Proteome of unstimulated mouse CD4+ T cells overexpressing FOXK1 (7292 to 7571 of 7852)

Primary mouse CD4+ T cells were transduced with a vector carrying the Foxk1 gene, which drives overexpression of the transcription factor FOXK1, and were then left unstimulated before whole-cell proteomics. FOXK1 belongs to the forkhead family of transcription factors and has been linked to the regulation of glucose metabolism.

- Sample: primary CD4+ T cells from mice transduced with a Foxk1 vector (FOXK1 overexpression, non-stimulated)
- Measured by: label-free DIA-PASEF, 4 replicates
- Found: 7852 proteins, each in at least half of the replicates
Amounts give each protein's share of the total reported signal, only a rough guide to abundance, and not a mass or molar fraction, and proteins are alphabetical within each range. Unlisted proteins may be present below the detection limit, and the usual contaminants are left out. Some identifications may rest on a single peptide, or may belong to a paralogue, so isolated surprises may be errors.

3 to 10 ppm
- Abca7
- Abcc5
- Abhd15
- Accs
- Alas1
- Arel1
- Asph
- Atp11a
- Atrn
- C7
- Ccdc90b
- Ccser2
- Cep44
- Cep83
- Cln8
- Cnmd
- Cpap
- Creld1
- Deaf1
- Deup1
- Dnmbp
- Dock5
- Dolk
- Dusp3
- E2f6
- Ell2
- Evi5l
- Fam117a
- Fbn1
- Fbxl4
- Fbxo46
- Fhl2
- Firrm
- G6pc3
- Gatm
- Gemin7
- Glcci1
- Gm14410
- Gna15
- Grpel2
- Gstm4
- Hbp1
- Igf1r
- Igkv14-100
- Il12rb2
- Inip
- Insr
- Iqce
- Itih1
- Jun
- Klhl20
- Klhl26
- Klrk1
- Kmt5b
- Lamtor5
- Ltf
- Lyrm1
- Man2a2
- Manbal
- Mcfd2
- Med29
- Milr1
- Mocs1
- Msrb1
- Mterf1a/Mterf1b
- Mtf1
- Osbpl10
- Osgepl1
- Pacrgl
- Parp12
- Pex11g
- Piga
- Pik3ca
- Pja1
- Pla2g12a
- Platr25
- Plekha7
- Pot1b
- Prickle3
- Ptpn5
- Ptrh1
- R3hdm2
- Rassf7
- Rbbp8
- Relt
- Rgcc
- Rgn
- Rhbdf2
- Rhob
- Rnf130
- Rnf168
- Rras
- Rubcn
- S100a14
- Sac3d1
- Sall2
- Sema7a
- Sergef
- Setd5
- Sh3bp5l
- Ski
- Slc25a42
- Slc25a44
- Slc35e2a
- Slco4a1
- Smox
- Snapc4
- Snrnp35
- Snx16
- Sos2
- Specc1
- Styx
- Tacc2
- Tent4a
- Tgfbr3
- Tm6sf1
- Tmem143
- Tmem147
- Tmem219
- Tmem267
- Trav8-1
- Trdc
- Trerf1
- Trgc4
- Trim12a
- Trim26
- Trps1
- Ttc17
- Ttc19
- Tusc1
- Ube2q2
- Ube3b
- Uhrf1bp1
- Unkl
- Usp42
- Vps13b
- Wdr47
- Xpr1
- Zbed6
- Zc3hav1l
- Zfp358
- Zfp397
- Znf276
- Znf410
- Znf414
- Znf628
- Znf652
- Znf692

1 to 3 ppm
- 4933427D14Rik
- Abcg3
- Abhd18
- Adcy3
- Agpat2
- Agtpbp1
- Aldh1l2
- Apc
- Aplp2
- Armcx4
- Arr3
- Atp8b4
- Atxn7l3
- B4galt3
- Btbd10
- Casd1
- Ccdc126
- Ccdc77
- Ccdc85c
- Ccdc91
- Ccl4
- Cd99
- Cdc42bpg
- Cep57l1
- Cgrrf1
- Cmtr2
- Dcaf12
- Dcun1d3
- Dhx32
- Dusp19
- Dynll2
- Eomes
- Fahd1
- Fam120b
- Fancg
- Fancl
- Fbxo21
- Fbxw8
- Fhip2b
- Fnip1
- Furin
- Get1
- Glce
- Gm3604
- Gpatch2l
- Grk5
- Hivep1
- Ifi211
- Ighg2b
- Irf7
- Irs2
- Itgae
- Itpkc
- Klhl2
- Lmbrd2
- Lpin2
- Lrrc42
- Maml1
- Map2
- Mbtps2
- Mea1
- Mef2c
- Mettl22
- Mfsd3
- Mical3
- Mid1ip1
- Midn
- Msantd4
- Mvb12b
- Nemp2
- Nsg2
- Nudt22
- Oit3
- Osbpl5
- Ostm1
- Pakap
- Pear1
- Pidd1
- Pigq
- Pkp4
- Plcb2
- Plekha3
- Pof1b
- Prune2
- Rab3ip
- Rbm43
- Sapcd2
- Sav1
- Senp8
- Skp2
- Slc16a13
- Slc25a26
- Slc25a45
- Slc2a8
- Slc38a7
- Slc44a1
- Smurf2
- Snapc3
- Snx11
- Snx19
- Spata2l
- Spidr
- Spop
- Sppl2b
- Sppl3
- St7
- Stard10
- Syngr3
- Tbc1d7
- Tgfbrap1
- Tjp3
- Tmem131l
- Tmem242
- Tnfrsf10b
- Tnfsf10
- Tnk2
- Tomm7
- Tor1aip2
- Trbv5
- Ucp2
- Wdr25
- Wdr54
- Wrn
- Zbtb25
- Zdhhc17
- Zdhhc2
- Zfp1
- Zfp747
- Zfyve16
- Znf260
- Znf653
- Znf703